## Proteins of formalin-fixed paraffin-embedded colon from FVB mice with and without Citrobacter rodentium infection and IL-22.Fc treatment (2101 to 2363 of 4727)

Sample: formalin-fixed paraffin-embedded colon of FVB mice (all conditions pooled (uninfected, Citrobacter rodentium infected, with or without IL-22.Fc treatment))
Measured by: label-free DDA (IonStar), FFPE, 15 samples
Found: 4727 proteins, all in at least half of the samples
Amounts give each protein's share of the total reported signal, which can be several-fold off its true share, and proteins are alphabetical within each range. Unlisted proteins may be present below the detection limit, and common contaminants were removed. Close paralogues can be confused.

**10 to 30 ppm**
Abat
Abcb1a
Acadsb
Acot1
Acot8
Acox1
Acsl3
Acsl4
Alcam
Alg2
Alg5
Amdhd2
Ank2
Aoc1
Ap1g2
Ap1s3
Ap3d1
Aqr
Arfgef2
Arhgap17
Arhgef12
Arhgef16
Arhgef2
Ascc3
Atad1
Atp6v1d
Atxn10
Aurka
Baiap2l1
Bcam
Bpgm
Brd4
Cacna2d1
Cbr3
Cbx5
Ccdc47
Ccz1
Cdk2
Cela2a
Cfb
Chmp2a
Chmp3
Clpx
Cmbl
Cnpy2
Cog5
Cog8
Col6a4
Col6a5
Commd2
Cops3
Coq4
Coq5
Crkl
Csnk2a1
Csnk2b
Ctcf
Ctnnbl1
Ctss
Cxadr
Dazap1
Dbnl
Dbt
Dcps
Ddah2
Dhx29
Dhx36
Dlg1
Dnajb4
Dpf2
Drg2
Dync1i2
Ebna1bp2
Eif1
Eif2b5
Elmo1
Emc2
Epb41l1
Epb41l3
Eps15l1
Eps8
Ergic1
Erlin2
Exoc5
Exosc6
Fads2
Fam114a1
Fam234a
Far1
Farp2
Fbp2
Fech
Fermt3
Filip1l
Galnt2
Galt
Gapvd1
Git1
Gphn
Gpx7
Gsk3a
Gsk3b
Gsta2
Gusb
Hat1
Hdgfl3
Hdhd3
Hectd3
Hid1
Hmbs
Hsd17b11
Ifi35
Ifih1
Ik
Ints7
Isoc1
Itga3
Itih1
Itpa
Jpt2
Keap1
Kpna4
Kri1
Lama1
Lamp1
Lamp2
Lmf2
Lnpep
Lrpap1
Man2c1
Mapkapk2
Marcks
Mcts1
Mcur1
Mia2
Mmaa
Morc3
Mrpl14
Mrpl15
Mrpl19
Mrpl2
Mrpl43
Mrpl44
Mrps24
Mrps34
Mrps5
Msrb3
Mtmr9
Mtpn
Mug1
Myo1g
Naa25
Ndufa5
Ndufs4
Nedd8
Nefl
Nemf
Nherf2
Nipsnap2
Nmral1
Nob1
Nsdhl
Nsfl1c
Nudt16l1
Nudt9
Nup188
Nxf1
Otud4
Oxsr1
Papolb
Papolg
Parvb
Pck1
Pcnp
Pcyt2
Pdcd10
Pdcd5
Pdcd6
Pkn1
Pkp1
Poldip3
Polr3g
Ppcs
Ppp2r2a
Ppp3ca
Ppp4c
Prcp
Prdx2
Preb
Prkar1b
Prkcb
Prkd2
Prpf38a
Prpf40a
Prpsap1
Prrc2a
Psmf1
Ptcd3
Ptk2
Ptprc
Ptrh2
Pwp2
Rab32
Rae1
Ranbp1
Ranbp3
Relch
Rnaseh2a
Rock1
Rpa1
Rpia
Rpl12
Rraga
Scaf8
Sec1
Sec61a2
Septin10
Sgcb
Sigmar1
Sin3a
Slc16a1
Slc44a2
Smarcd2
Sptlc2
Srpra
Stag2
Stat6
Stk4
Stmn2
Strn4
Stx12
Stxbp6
Swap70
Syk
Synj2bp
Tars2
Tbcb
Tbl1x
Tcea1
Thnsl2
Tia1
Tmed4
Tor3a
Tpd52
Tpd52l2
Trim56
Trip10
Txndc12
Uap1l1
Uba6
Ube2o
Ube3a
Ubr2
Ufl1
Uqcrh
Urah
Ush1c
Wdr18
Xrcc5
Xrn1
Yes1
Zbtb7a
Zc3h15